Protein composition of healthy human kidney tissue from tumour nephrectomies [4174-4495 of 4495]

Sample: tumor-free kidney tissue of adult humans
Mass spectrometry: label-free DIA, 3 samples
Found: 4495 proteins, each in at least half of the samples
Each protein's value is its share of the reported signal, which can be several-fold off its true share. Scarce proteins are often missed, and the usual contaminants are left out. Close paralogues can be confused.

SMAP (Small acidic protein) [O00193]: 6.4 ppm; KLHL22 (Kelch-like protein 22) [Q53GT1]: 6.4 ppm; TBC1D22A (TBC1 domain family member 22A) [Q8WUA7]: 6.4 ppm; NCKAP1L (Nck-associated protein 1-like) [P55160]: 6.4 ppm; SRCAP (Helicase SRCAP) [Q6ZRS2]: 6.3 ppm; PIGQ (Phosphatidylinositol N-acetylglucosaminyltransferase subunit Q) [Q9BRB3]: 6.3 ppm; UBR3 (E3 ubiquitin-protein ligase UBR3) [Q6ZT12]: 6.3 ppm; TGFBR2 (TGF-beta receptor type-2) [P37173]: 6.3 ppm; DHX57 (Putative ATP-dependent RNA helicase DHX57) [Q6P158]: 6.3 ppm; MTFR1 (Mitochondrial fission regulator 1) [Q15390]: 6.3 ppm; SMTNL2 (Smoothelin-like protein 2) [Q2TAL5]: 6.3 ppm; GCC2 (GRIP and coiled-coil domain-containing protein 2) [Q8IWJ2]: 6.3 ppm; MARK2 (Serine/threonine-protein kinase MARK2) [Q7KZI7]: 6.3 ppm; TERF2 (Telomeric repeat-binding factor 2) [Q15554]: 6.3 ppm; NUFIP2 (FMR1-interacting protein NUFIP2) [Q7Z417]: 6.3 ppm; RANBP6 (Ran-binding protein 6) [O60518]: 6.3 ppm; WTAP (Pre-mRNA-splicing regulator WTAP) [Q15007]: 6.3 ppm; ARID1A (AT-rich interactive domain-containing protein 1A) [O14497]: 6.2 ppm; LDLRAP1 (Low density lipoprotein receptor adapter protein 1) [Q5SW96]: 6.2 ppm.
UPF3B (Regulator of nonsense transcripts 3B) [Q9BZI7]: 6.2 ppm; TIA1 (Cytotoxic granule associated RNA binding protein TIA1) [P31483]: 6.2 ppm; MROH1 (Maestro heat-like repeat-containing protein family member 1) [Q8NDA8]: 6.2 ppm; YTHDF1 (YTH domain-containing family protein 1) [Q9BYJ9]: 6.1 ppm; PTCD1 (Pentatricopeptide repeat-containing protein 1, mitochondrial) [O75127]: 6.1 ppm; BSPRY (B box and SPRY domain-containing protein) [Q5W0U4]: 6.1 ppm; PAF1 (RNA polymerase II-associated factor 1 homolog) [Q8N7H5]: 6.1 ppm; PLIN2 (Perilipin-2) [Q99541]: 6.1 ppm; RBMX2 (RNA-binding motif protein, X-linked 2) [Q9Y388]: 6.1 ppm; HACE1 (E3 ubiquitin-protein ligase HACE1) [Q8IYU2]: 6.1 ppm; TSC1 (Hamartin) [Q92574]: 6 ppm; INTS5 (Integrator complex subunit 5) [Q6P9B9]: 6 ppm; F13B (Coagulation factor XIII B chain) [P05160]: 6 ppm; OTUD4 (OTU domain-containing protein 4) [Q01804]: 6 ppm; SLC22A4 (Solute carrier family 22 member 4) [Q9H015]: 6 ppm; LYAR (Cell growth-regulating nucleolar protein) [Q9NX58]: 6 ppm; ZNF787 (Zinc finger protein 787) [Q6DD87]: 6 ppm; COG8 (Conserved oligomeric Golgi complex subunit 8) [Q96MW5]: 6 ppm; YEATS4 (YEATS domain-containing protein 4) [O95619]: 6 ppm.
KPNA1 (Importin subunit alpha-5) [P52294]: 6 ppm; BIRC6 (Dual E2 ubiquitin-conjugating enzyme/E3 ubiquitin-protein ligase BIRC6) [Q9NR09]: 5.9 ppm; UTP15 (U3 small nucleolar RNA-associated protein 15 homolog) [Q8TED0]: 5.9 ppm; GUCY1A2 (Guanylate cyclase soluble subunit alpha-2) [P33402]: 5.9 ppm; GBP4 (Guanylate-binding protein 4) [Q96PP9]: 5.9 ppm; MED1 (Mediator of RNA polymerase II transcription subunit 1) [Q15648]: 5.9 ppm; ANAPC1 (Anaphase-promoting complex subunit 1) [Q9H1A4]: 5.9 ppm; ARHGAP45 (Rho GTPase-activating protein 45) [Q92619]: 5.9 ppm; STON1 (Stonin-1) [Q9Y6Q2]: 5.9 ppm; NUP188 (Nucleoporin NUP188) [Q5SRE5]: 5.9 ppm; LGALSL (Galectin-related protein) [Q3ZCW2]: 5.9 ppm; MIF4GD (MIF4G domain-containing protein) [A9UHW6]: 5.8 ppm; HK3 (Hexokinase-3) [P52790]: 5.8 ppm; ARHGAP29 (Rho GTPase-activating protein 29) [Q52LW3]: 5.8 ppm; ZDHHC5 (Palmitoyltransferase ZDHHC5) [Q9C0B5]: 5.8 ppm; FHL1 (Four and a half LIM domains protein 1) [Q13642]: 5.8 ppm; ANKZF1 (tRNA endonuclease ANKZF1) [Q9H8Y5]: 5.7 ppm; PDLIM3 (PDZ and LIM domain protein 3) [Q53GG5]: 5.7 ppm; TLR3 (Toll-like receptor 3) [O15455]: 5.7 ppm.
USP6NL (USP6 N-terminal-like protein) [Q92738]: 5.6 ppm; VIRMA (Protein virilizer homolog) [Q69YN4]: 5.6 ppm; STARD10 (START domain-containing protein 10) [Q9Y365]: 5.6 ppm; DMXL2 (DmX-like protein 2) [Q8TDJ6]: 5.6 ppm; RILPL1 (RILP-like protein 1) [Q5EBL4]: 5.6 ppm; SGCE (Epsilon-sarcoglycan) [O43556]: 5.6 ppm; DCTPP1 (dCTP pyrophosphatase 1) [Q9H773]: 5.6 ppm; TRUB1 (Pseudouridylate synthase TRUB1) [Q8WWH5]: 5.6 ppm; RNF31 (E3 ubiquitin-protein ligase RNF31) [Q96EP0]: 5.6 ppm; ANKRD13A (Ankyrin repeat domain-containing protein 13A) [Q8IZ07]: 5.6 ppm; INPP5D (Phosphatidylinositol 3,4,5-trisphosphate 5-phosphatase 1) [Q92835]: 5.6 ppm; OVCA2 (Esterase OVCA2) [Q8WZ82]: 5.6 ppm; DDN (Dendrin) [O94850]: 5.6 ppm; SP3 (Transcription factor Sp3) [Q02447]: 5.6 ppm; AHCTF1 (Protein ELYS) [Q8WYP5]: 5.6 ppm; UEVLD (Ubiquitin-conjugating enzyme E2 variant 3) [Q8IX04]: 5.6 ppm; MX2 (Interferon-induced GTP-binding protein Mx2) [P20592]: 5.6 ppm; CRYBG1 (Beta/gamma crystallin domain-containing protein 1) [Q9Y4K1]: 5.5 ppm; CLPTM1L (Lipid scramblase CLPTM1L) [Q96KA5]: 5.5 ppm.
DYNC2H1 (Cytoplasmic dynein 2 heavy chain 1) [Q8NCM8]: 5.5 ppm; TBL3 (Transducin beta-like protein 3) [Q12788]: 5.5 ppm; SYDE1 (Rho GTPase-activating protein SYDE1) [Q6ZW31]: 5.5 ppm; LRCH3 (DISP complex protein LRCH3) [Q96II8]: 5.5 ppm; MYO9A (Unconventional myosin-IXa) [B2RTY4]: 5.5 ppm; GATAD2B (Transcriptional repressor p66-beta) [Q8WXI9]: 5.5 ppm; CAB39L (Calcium-binding protein 39-like) [Q9H9S4]: 5.5 ppm; MIB1 (E3 ubiquitin-protein ligase MIB1) [Q86YT6]: 5.5 ppm; BLTP3B (Bridge-like lipid transfer protein family member 3B) [A0JNW5]: 5.5 ppm; GULP1 (PTB domain-containing engulfment adapter protein 1) [Q9UBP9]: 5.4 ppm; SLC29A1 (Equilibrative nucleoside transporter 1) [Q99808]: 5.4 ppm; URI1 (Unconventional prefoldin RPB5 interactor 1) [O94763]: 5.4 ppm; SLC25A35 (Solute carrier family 25 member 35) [Q3KQZ1]: 5.4 ppm; MTMR10 (Myotubularin-related protein 10) [Q9NXD2]: 5.4 ppm; SPEN (Msx2-interacting protein) [Q96T58]: 5.4 ppm; GPR108 (Protein GPR108) [Q9NPR9]: 5.4 ppm; ANKRD44 (Serine/threonine-protein phosphatase 6 regulatory ankyrin repeat subunit B) [Q8N8A2]: 5.3 ppm; NRBP2 (Nuclear receptor-binding protein 2) [Q9NSY0]: 5.3 ppm; MMP9 (Matrix metalloproteinase-9) [P14780]: 5.3 ppm.
ABCC3 (ATP-binding cassette sub-family C member 3) [O15438]: 5.3 ppm; TUBAL3 (Tubulin alpha chain-like 3) [A6NHL2]: 5.3 ppm; WDR74 (WD repeat-containing protein 74) [Q6RFH5]: 5.3 ppm; ARHGEF11 (Rho guanine nucleotide exchange factor 11) [O15085]: 5.3 ppm; PIK3CB (Phosphatidylinositol 4,5-bisphosphate 3-kinase catalytic subunit beta isoform) [P42338]: 5.3 ppm; CCM2 (Cerebral cavernous malformations 2 protein) [Q9BSQ5]: 5.2 ppm; RRAGC (Ras-related GTP-binding protein C) [Q9HB90]: 5.2 ppm; POP4 (Ribonuclease P protein subunit p29) [O95707]: 5.2 ppm; JAM3 (Junctional adhesion molecule C) [Q9BX67]: 5.2 ppm; LRCH1 (Leucine-rich repeat and calponin homology domain-containing protein 1) [Q9Y2L9]: 5.2 ppm; TRRAP (Transformation/transcription domain-associated protein) [Q9Y4A5]: 5.2 ppm; CRPPA (D-ribitol-5-phosphate cytidylyltransferase) [A4D126]: 5.2 ppm; VPS13D (Intermembrane lipid transfer protein VPS13D) [Q5THJ4]: 5.2 ppm; MDN1 (Midasin) [Q9NU22]: 5.2 ppm; NELFE (Negative elongation factor E) [P18615]: 5.2 ppm; MAST3 (Microtubule-associated serine/threonine-protein kinase 3) [O60307]: 5.2 ppm; EVL (Ena/VASP-like protein) [Q9UI08]: 5.1 ppm; UBE2O ((E3-independent) E2 ubiquitin-conjugating enzyme) [Q9C0C9]: 5.1 ppm; ZFYVE1 (Zinc finger FYVE domain-containing protein 1) [Q9HBF4]: 5.1 ppm.
WDSUB1 (WD repeat, SAM and U-box domain-containing protein 1) [Q8N9V3]: 5.1 ppm; MICU2 (Calcium uptake protein 2, mitochondrial) [Q8IYU8]: 5.1 ppm; TSC22D2 (TSC22 domain family protein 2) [O75157]: 5.1 ppm; TGFBR3 (Transforming growth factor beta receptor type 3) [Q03167]: 5 ppm; PLD2 (Phospholipase D2) [O14939]: 5 ppm; ERCC3 (General transcription and DNA repair factor IIH helicase/translocase subunit XPB) [P19447]: 5 ppm; GAS2 (Growth arrest-specific protein 2) [O43903]: 4.9 ppm; ITFG2 (KICSTOR complex protein ITFG2) [Q969R8]: 4.9 ppm; DENND4C (DENN domain-containing protein 4C) [Q5VZ89]: 4.9 ppm; TOE1 (Target of EGR1 protein 1) [Q96GM8]: 4.9 ppm; ANK1 (Ankyrin-1) [P16157]: 4.9 ppm; AGAP1 (Arf-GAP with GTPase, ANK repeat and PH domain-containing protein 1) [Q9UPQ3]: 4.9 ppm; TEX2 (Testis-expressed protein 2) [Q8IWB9]: 4.8 ppm; PPIL2 (RING-type E3 ubiquitin-protein ligase PPIL2) [Q13356]: 4.8 ppm; TCP11L1 (T-complex protein 11-like protein 1) [Q9NUJ3]: 4.8 ppm; TCF20 (Transcription factor 20) [Q9UGU0]: 4.8 ppm; ERG (Transcriptional regulator ERG) [P11308]: 4.8 ppm; TTC21B (Tetratricopeptide repeat protein 21B) [Q7Z4L5]: 4.8 ppm; TJAP1 (Tight junction-associated protein 1) [Q5JTD0]: 4.7 ppm.
NOC3L (Nucleolar complex protein 3 homolog) [Q8WTT2]: 4.7 ppm; MAP4K5 (Mitogen-activated protein kinase kinase kinase kinase 5) [Q9Y4K4]: 4.7 ppm; RMND5A (E3 ubiquitin-protein transferase RMND5A) [Q9H871]: 4.7 ppm; PABPC1 (Polyadenylate-binding protein 1) [P11940]: 4.7 ppm; FARP2 (FERM, ARHGEF and pleckstrin domain-containing protein 2) [O94887]: 4.6 ppm; SP110 (Sp110 nuclear body protein) [Q9HB58]: 4.6 ppm; KIF3A (Kinesin-like protein KIF3A) [Q9Y496]: 4.6 ppm; NAA16 (N-alpha-acetyltransferase 16, NatA auxiliary subunit) [Q6N069]: 4.6 ppm; ARK2N (Protein ARK2N) [Q96B23]: 4.6 ppm; IL4I1 (L-amino-acid oxidase) [Q96RQ9]: 4.5 ppm; EIF4E3 (Eukaryotic translation initiation factor 4E type 3) [Q8N5X7]: 4.5 ppm; ARHGEF40 (Rho guanine nucleotide exchange factor 40) [Q8TER5]: 4.5 ppm; MTRF1L (Peptide chain release factor 1-like, mitochondrial) [Q9UGC7]: 4.5 ppm; LPIN2 (Phosphatidate phosphatase LPIN2) [Q92539]: 4.5 ppm; PREX1 (Phosphatidylinositol 3,4,5-trisphosphate-dependent Rac exchanger 1 protein) [Q8TCU6]: 4.5 ppm; MARS2 (Methionine--tRNA ligase, mitochondrial) [Q96GW9]: 4.5 ppm; DDHD2 (Triacylglycerol hydrolase DDHD2) [O94830]: 4.5 ppm; SERPINE1 (Plasminogen activator inhibitor 1) [P05121]: 4.5 ppm; NUDT15 (Nucleotide triphosphate diphosphatase NUDT15) [Q9NV35]: 4.5 ppm.
TSR1 (Pre-rRNA-processing protein TSR1 homolog) [Q2NL82]: 4.5 ppm; RALBP1 (RalA-binding protein 1) [Q15311]: 4.4 ppm; ZGPAT (Zinc finger CCCH-type with G patch domain-containing protein) [Q8N5A5]: 4.4 ppm; DOCK2 (Dedicator of cytokinesis protein 2) [Q92608]: 4.4 ppm; IQSEC1 (IQ motif and SEC7 domain-containing protein 1) [Q6DN90]: 4.4 ppm; HEATR3 (HEAT repeat-containing protein 3) [Q7Z4Q2]: 4.4 ppm; SDF2L1 (Stromal cell-derived factor 2-like protein 1) [Q9HCN8]: 4.3 ppm; C6orf136 (Uncharacterized protein C6orf136) [Q5SQH8]: 4.3 ppm; RHOC (Rho-related GTP-binding protein RhoC) [P08134]: 4.3 ppm; FMOD (Fibromodulin) [Q06828]: 4.3 ppm; PRX (Periaxin) [Q9BXM0]: 4.3 ppm; ANKMY2 (Ankyrin repeat and MYND domain-containing protein 2) [Q8IV38]: 4.3 ppm; FILIP1L (Filamin A-interacting protein 1-like) [Q4L180]: 4.3 ppm; PROM1 (Prominin-1) [O43490]: 4.2 ppm; AVEN (Cell death regulator Aven) [Q9NQS1]: 4.2 ppm; CELSR1 (Cadherin EGF LAG seven-pass G-type receptor 1) [Q9NYQ6]: 4.2 ppm; CALCOCO2 (Calcium-binding and coiled-coil domain-containing protein 2) [Q13137]: 4.2 ppm; CCNT1 (Cyclin-T1) [O60563]: 4.2 ppm; EHMT1 (Histone-lysine N-methyltransferase EHMT1) [Q9H9B1]: 4.2 ppm.
PHF3 (PHD finger protein 3) [Q92576]: 4.2 ppm; ZFYVE26 (Zinc finger FYVE domain-containing protein 26) [Q68DK2]: 4.1 ppm; PTPN13 (Tyrosine-protein phosphatase non-receptor type 13) [Q12923]: 4.1 ppm; STAT2 (Signal transducer and activator of transcription 2) [P52630]: 4.1 ppm; SLC33A1 (Acetyl-coenzyme A transporter 1) [O00400]: 4.1 ppm; IRAG1 (Inositol 1,4,5-triphosphate receptor associated 1) [Q9Y6F6]: 4.1 ppm; SLC26A6 (Solute carrier family 26 member 6) [Q9BXS9]: 4 ppm; IFIH1 (Interferon-induced helicase C domain-containing protein 1) [Q9BYX4]: 4 ppm; STX2 (Syntaxin-2) [P32856]: 4 ppm; EFNB1 (Ephrin-B1) [P98172]: 4 ppm; ATP13A3 (Polyamine-transporting ATPase 13A3) [Q9H7F0]: 3.9 ppm; NCOR1 (Nuclear receptor corepressor 1) [O75376]: 3.9 ppm; LRRC8D (Volume-regulated anion channel subunit LRRC8D) [Q7L1W4]: 3.9 ppm; CTR9 (RNA polymerase-associated protein CTR9 homolog) [Q6PD62]: 3.9 ppm; ATM (Serine-protein kinase ATM) [Q13315]: 3.9 ppm; STAG1 (Cohesin subunit SA-1) [Q8WVM7]: 3.8 ppm; HPF1 (Histone PARylation factor 1) [Q9NWY4]: 3.8 ppm; SPECC1 (Cytospin-B) [Q5M775]: 3.8 ppm; MAP2K6 (Dual specificity mitogen-activated protein kinase kinase 6) [P52564]: 3.8 ppm.
METTL1 (tRNA (guanine-N(7)-)-methyltransferase) [Q9UBP6]: 3.7 ppm; DIP2A (Disco-interacting protein 2 homolog A) [Q14689]: 3.7 ppm; CAMSAP2 (Calmodulin-regulated spectrin-associated protein 2) [Q08AD1]: 3.7 ppm; TASOR (Protein TASOR) [Q9UK61]: 3.7 ppm; POLR1A (DNA-directed RNA polymerase I subunit RPA1) [O95602]: 3.7 ppm; GEMIN4 (Gem-associated protein 4) [P57678]: 3.7 ppm; TAP1 (Antigen peptide transporter 1) [Q03518]: 3.7 ppm; DENND6A (Protein DENND6A) [Q8IWF6]: 3.7 ppm; MCF2L (Guanine nucleotide exchange factor DBS) [O15068]: 3.7 ppm; MTMR1 (Phosphatidylinositol-3-phosphate phosphatase MTMR1) [Q13613]: 3.7 ppm; SPNS1 (Protein spinster homolog 1) [Q9H2V7]: 3.7 ppm; DCUN1D3 (DCN1-like protein 3) [Q8IWE4]: 3.7 ppm; PTGIS (Prostacyclin synthase) [Q16647]: 3.7 ppm; SGK2 (Serine/threonine-protein kinase Sgk2) [Q9HBY8]: 3.6 ppm; TRUB2 (Pseudouridylate synthase TRUB2, mitochondrial) [O95900]: 3.6 ppm; EPHA2 (Ephrin type-A receptor 2) [P29317]: 3.6 ppm; DAAM1 (Disheveled-associated activator of morphogenesis 1) [Q9Y4D1]: 3.6 ppm; MAU2 (MAU2 chromatid cohesion factor homolog) [Q9Y6X3]: 3.6 ppm; SESN2 (Sestrin-2) [P58004]: 3.6 ppm.
TNIK (TRAF2 and NCK-interacting protein kinase) [Q9UKE5]: 3.6 ppm; MTFMT (Methionyl-tRNA formyltransferase, mitochondrial) [Q96DP5]: 3.6 ppm; SELENOM (Selenoprotein M) [Q8WWX9]: 3.6 ppm; ZHX3 (Zinc fingers and homeoboxes protein 3) [Q9H4I2]: 3.6 ppm; ANAPC7 (Anaphase-promoting complex subunit 7) [Q9UJX3]: 3.5 ppm; TMEM260 (Protein O-mannosyl-transferase TMEM260) [Q9NX78]: 3.5 ppm; CEP170B (Centrosomal protein of 170 kDa protein B) [Q9Y4F5]: 3.5 ppm; MAPRE2 (Microtubule-associated protein RP/EB family member 2) [Q15555]: 3.5 ppm; CDK5 (Cyclin-dependent kinase 5) [Q00535]: 3.4 ppm; LPAR1 (Lysophosphatidic acid receptor 1) [Q92633]: 3.4 ppm; FASTKD1 (FAST kinase domain-containing protein 1, mitochondrial) [Q53R41]: 3.4 ppm; MPPE1 (Metallophosphoesterase 1) [Q53F39]: 3.4 ppm; NPR1 (Atrial natriuretic peptide receptor 1) [P16066]: 3.3 ppm; BTN2A1 (Butyrophilin subfamily 2 member A1) [Q7KYR7]: 3.3 ppm; IP6K1 (Inositol hexakisphosphate kinase 1) [Q92551]: 3.3 ppm; PLA2G4F (Cytosolic phospholipase A2 zeta) [Q68DD2]: 3.3 ppm; YME1L1 (ATP-dependent zinc metalloprotease YME1L1) [Q96TA2]: 3.3 ppm; THADA (tRNA (32-2'-O)-methyltransferase regulator THADA) [Q6YHU6]: 3.3 ppm; UBE2E2 (Ubiquitin-conjugating enzyme E2 E2) [Q96LR5]: 3.3 ppm.
RNASE4 (Ribonuclease 4) [P34096]: 3.3 ppm; RECK (Reversion-inducing cysteine-rich protein with Kazal motifs) [O95980]: 3.2 ppm; AP5S1 (AP-5 complex subunit sigma-1) [Q9NUS5]: 3.2 ppm; CNNM2 (Metal transporter CNNM2) [Q9H8M5]: 3.2 ppm; USP40 (Ubiquitin carboxyl-terminal hydrolase 40) [Q9NVE5]: 3.2 ppm; ZC3H13 (Zinc finger CCCH domain-containing protein 13) [Q5T200]: 3.2 ppm; KAT8 (Histone acetyltransferase KAT8) [Q9H7Z6]: 3.2 ppm; AP5Z1 (AP-5 complex subunit zeta-1) [O43299]: 3.2 ppm; SAMD9L (Sterile alpha motif domain-containing protein 9-like) [Q8IVG5]: 3.1 ppm; NOTCH2 (Neurogenic locus notch homolog protein 2) [Q04721]: 3.1 ppm; ZYG11B (Protein zyg-11 homolog B) [Q9C0D3]: 3.1 ppm; TRIO (Triple functional domain protein) [O75962]: 3.1 ppm; C1orf174 (UPF0688 protein C1orf174) [Q8IYL3]: 3 ppm; NOL6 (Nucleolar protein 6) [Q9H6R4]: 3 ppm; WWP2 (NEDD4-like E3 ubiquitin-protein ligase WWP2) [O00308]: 3 ppm; RRP1B (Ribosomal RNA processing protein 1 homolog B) [Q14684]: 3 ppm; SLC12A2 (Solute carrier family 12 member 2) [P55011]: 3 ppm; ARID2 (AT-rich interactive domain-containing protein 2) [Q68CP9]: 3 ppm; EHBP1L1 (EH domain-binding protein 1-like protein 1) [Q8N3D4]: 2.9 ppm.
HSPA13 (Heat shock 70 kDa protein 13) [P48723]: 2.9 ppm; CTTNBP2NL (CTTNBP2 N-terminal-like protein) [Q9P2B4]: 2.9 ppm; WAPL (Wings apart-like protein homolog) [Q7Z5K2]: 2.9 ppm; UBR5 (E3 ubiquitin-protein ligase UBR5) [O95071]: 2.9 ppm; MAP3K6 (Mitogen-activated protein kinase kinase kinase 6) [O95382]: 2.9 ppm; OXR1 (Oxidation resistance protein 1) [Q8N573]: 2.9 ppm; TTC28 (Tetratricopeptide repeat protein 28) [Q96AY4]: 2.9 ppm; FDFT1 (Squalene synthase) [P37268]: 2.9 ppm; ZNF622 (Cytoplasmic 60S subunit biogenesis factor ZNF622) [Q969S3]: 2.8 ppm; GSTCD (Glutathione S-transferase C-terminal domain-containing protein) [Q8NEC7]: 2.8 ppm; VANGL2 (Vang-like protein 2) [Q9ULK5]: 2.8 ppm; LMF1 (Lipase maturation factor 1) [Q96S06]: 2.8 ppm; JCAD (Junctional cadherin 5-associated protein) [Q9P266]: 2.8 ppm; MARVELD2 (MARVEL domain-containing protein 2) [Q8N4S9]: 2.8 ppm; POLRMT (DNA-directed RNA polymerase, mitochondrial) [O00411]: 2.8 ppm; FYB1 (FYN-binding protein 1) [O15117]: 2.8 ppm; HLA-DQA1 (HLA class II histocompatibility antigen, DQ alpha 1 chain) [P01909]: 2.7 ppm; ANKRD17 (Ankyrin repeat domain-containing protein 17) [O75179]: 2.7 ppm; NOM1 (Nucleolar MIF4G domain-containing protein 1) [Q5C9Z4]: 2.6 ppm.
CCDC8 (Coiled-coil domain-containing protein 8) [Q9H0W5]: 2.6 ppm; IFT172 (Intraflagellar transport protein 172 homolog) [Q9UG01]: 2.6 ppm; INPP5K (Inositol polyphosphate 5-phosphatase K) [Q9BT40]: 2.6 ppm; CXXC1 (CXXC-type zinc finger protein 1) [Q9P0U4]: 2.5 ppm; DGKZ (Diacylglycerol kinase zeta) [Q13574]: 2.5 ppm; DDX31 (ATP-dependent DNA helicase DDX31) [Q9H8H2]: 2.5 ppm; ABO (Histo-blood group ABO system transferase) [P16442]: 2.5 ppm; DOCK4 (Dedicator of cytokinesis protein 4) [Q8N1I0]: 2.5 ppm; SETX (Probable helicase senataxin) [Q7Z333]: 2.5 ppm; IFT81 (Intraflagellar transport protein 81 homolog) [Q8WYA0]: 2.4 ppm; VSIG4 (V-set and immunoglobulin domain-containing protein 4) [Q9Y279]: 2.3 ppm; ADCK5 (Uncharacterized aarF domain-containing protein kinase 5) [Q3MIX3]: 2.3 ppm; CYP4F11 (Cytochrome P450 4F11) [Q9HBI6]: 2.3 ppm; DENND3 (DENN domain-containing protein 3) [A2RUS2]: 2.3 ppm; LIG4 (DNA ligase 4) [P49917]: 2.3 ppm; SPOUT1 (28S rRNA (uridine-N(3))-methyltransferase) [Q5T280]: 2.3 ppm; SMC6 (Structural maintenance of chromosomes protein 6) [Q96SB8]: 2.3 ppm; TSPYL5 (Testis-specific Y-encoded-like protein 5) [Q86VY4]: 2.2 ppm; PIK3R2 (Phosphatidylinositol 3-kinase regulatory subunit beta) [O00459]: 2.2 ppm.
VAT1L (Synaptic vesicle membrane protein VAT-1 homolog-like) [Q9HCJ6]: 2.1 ppm; GIMAP5 (GTPase IMAP family member 5) [Q96F15]: 2.1 ppm; CUL9 (Cullin-9) [Q8IWT3]: 2.1 ppm; HPS1 (BLOC-3 complex member HPS1) [Q92902]: 2.1 ppm; HERC2 (E3 ubiquitin-protein ligase HERC2) [O95714]: 2 ppm; PCF11 (Pre-mRNA cleavage complex 2 protein Pcf11) [O94913]: 2 ppm; HLCS (Biotin--protein ligase) [P50747]: 1.9 ppm; KMT2A (Histone-lysine N-methyltransferase 2A) [Q03164]: 1.9 ppm; TMEM97 (Sigma intracellular receptor 2) [Q5BJF2]: 1.9 ppm; MSH3 (DNA mismatch repair protein Msh3) [P20585]: 1.8 ppm; LMTK2 (Serine/threonine-protein kinase LMTK2) [Q8IWU2]: 1.8 ppm; MCRIP2 (MAPK regulated corepressor interacting protein 2) [Q9BUT9]: 1.8 ppm; PTPN3 (Tyrosine-protein phosphatase non-receptor type 3) [P26045]: 1.8 ppm; RIN3 (Ras and Rab interactor 3) [Q8TB24]: 1.7 ppm; ITGAL (Integrin alpha-L) [P20701]: 1.7 ppm; HEATR5A (HEAT repeat-containing protein 5A) [Q86XA9]: 1.7 ppm; TBC1D8 (TBC1 domain family member 8) [O95759]: 1.7 ppm; GPR155 (Lysosomal cholesterol signaling protein) [Q7Z3F1]: 1.7 ppm; MAP1A (Microtubule-associated protein 1A) [P78559]: 1.6 ppm.
EPX (Eosinophil peroxidase) [P11678]: 1.6 ppm; BIN2 (Bridging integrator 2) [Q9UBW5]: 1.6 ppm; GALNT16 (Polypeptide N-acetylgalactosaminyltransferase 16) [Q8N428]: 1.5 ppm; SLC19A3 (Thiamine transporter 2) [Q9BZV2]: 1.5 ppm; LRRK2 (Leucine-rich repeat serine/threonine-protein kinase 2) [Q5S007]: 1.5 ppm; MLX (Max-like protein X) [Q9UH92]: 1.4 ppm; ANKLE2 (Ankyrin repeat and LEM domain-containing protein 2) [Q86XL3]: 1.3 ppm; FBXO6 (F-box only protein 6) [Q9NRD1]: 1.3 ppm; CDK12 (Cyclin-dependent kinase 12) [Q9NYV4]: 1.2 ppm; SHROOM4 (Protein Shroom4) [Q9ULL8]: 1.2 ppm; PPP3CC (Serine/threonine-protein phosphatase 2B catalytic subunit gamma isoform) [P48454]: 1.2 ppm; RPAP1 (RNA polymerase II-associated protein 1) [Q9BWH6]: 1.2 ppm; AFF4 (AF4/FMR2 family member 4) [Q9UHB7]: 1.1 ppm; UPF3A (Regulator of nonsense transcripts 3A) [Q9H1J1]: 1.1 ppm; HS6ST2 (Heparan-sulfate 6-O-sulfotransferase 2) [Q96MM7]: 1 ppm; CHD3 (Chromodomain-helicase-DNA-binding protein 3) [Q12873]: 0.95 ppm; CREBBP (CREB-binding protein) [Q92793]: 0.84 ppm; ISG20L2 (Interferon-stimulated 20 kDa exonuclease-like 2) [Q9H9L3]: 0.67 ppm.